Title: Mus musculus Lrrtm4 (Leucine-rich repeat transmembrane neuronal protein 4)

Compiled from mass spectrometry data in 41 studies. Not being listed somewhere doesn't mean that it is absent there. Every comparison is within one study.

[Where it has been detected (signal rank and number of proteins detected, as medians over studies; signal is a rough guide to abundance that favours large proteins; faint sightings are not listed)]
* striatum  rank 3000 of 8300 (2 studies, 1900 to 4100)
* prefrontal cortex  rank 2900 of 6200 (3 studies, 2800 to 3000)
* brain  rank 3200 of 6800 (14 studies, middle half 3000 to 4000)
* primary neurons  rank 4000 of 9200 (1 study)
* dentate gyrus  rank 2800 of 4700 (1 study)
* cerebral cortex  rank 3600 of 6800 (6 studies, 3100 to 4600)
* hippocampus  rank 4000 of 6300 (10 studies, middle half 2900 to 4500)
* liver  rank 5600 of 11000 (1 study)
* retina  rank 5100 of 7700 (1 study)
* kidney  rank 6100 of 11000 (1 study)

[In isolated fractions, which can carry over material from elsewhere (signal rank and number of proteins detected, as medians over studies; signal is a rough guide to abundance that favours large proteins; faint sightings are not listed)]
* cerebral cortex, synaptosomes  rank 610 of 8100 (1 study)
* hippocampus, synaptosomes  rank 740 of 8100 (1 study)
* cerebral cortex, cytosol  rank 1800 of 8200 (1 study)
* hippocampus, cytosol  rank 2300 of 7800 (1 study)

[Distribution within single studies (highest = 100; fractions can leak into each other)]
* brain 100, liver 32, kidney 26

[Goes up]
* 4 weeks vs 1 week of age [brain of C57BL/6J mice]: 1.9× (n=9)

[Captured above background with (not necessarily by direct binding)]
* light irradiation (100 mA) vs no light [biotin-labeled proteins enriched from mouse cerebellum after in vivo photo-proximity labeling with GRID2 nanobody Nb381-DBF and labeling reagent 2]: quantified only in light 100 mA (n=2)
* light irradiation (50 mA) vs no light [biotin-labeled proteins enriched from mouse cerebellum after in vivo photo-proximity labeling with GRID2 nanobody Nb381-DBF and labeling reagent 3 (Hyd-PEG4-dBt)]: quantified only in light 50 mA (n=2)
* PSD95 intrabody-TurboID vs control TurboID, wild-type mice, 1 month [biotinylated proteins captured from hippocampal CA1 pyramidal neurons of mice]: 5.2× (n=4)
* PSD95 intrabody-TurboID vs control TurboID, AppNL-G-F mice, 1 month [biotinylated proteins captured from hippocampal CA1 pyramidal neurons of mice]: 6.6× (n=4)
* PSD95 intrabody-TurboID vs control TurboID, wild-type mice, 6 months [biotinylated proteins captured from hippocampal CA1 pyramidal neurons of mice]: 4.7× (n=4)
* PSD95 intrabody-TurboID vs control TurboID, AppNL-G-F mice, 6 months [biotinylated proteins captured from hippocampal CA1 pyramidal neurons of mice]: 5.4× (n=4); this study has 2 more such comparisons
* PSD-targeted TurboID vs no TurboID [streptavidin pull-downs from somatosensory cortex of Tlx3-Cre mice (layer 5 IT neurons)]: quantified only in Tlx3 PSD (n=2)
* PSD-targeted TurboID vs no TurboID [streptavidin pull-downs from somatosensory cortex of Sim1-Cre mice (layer 5 PT neurons)]: quantified only in Sim1 PSD (n=2)
* PSD-targeted TurboID vs cytoplasmic TurboID [streptavidin pull-downs from somatosensory cortex of Sim1-Cre mice (layer 5 PT neurons)]: 11× (n=3)

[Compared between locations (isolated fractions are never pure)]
* kidney vs brain [Mus musculus]: 3.9× lower (n=2)
* liver vs brain [Mus musculus]: 3.1× lower (n=2)

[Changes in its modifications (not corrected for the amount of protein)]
* S473 phosphorylation (Q80XG9): TrkC D240A;D242A knock-in vs wild type [cortex of 4-6 week-old mice]: 1.6× higher (n=4)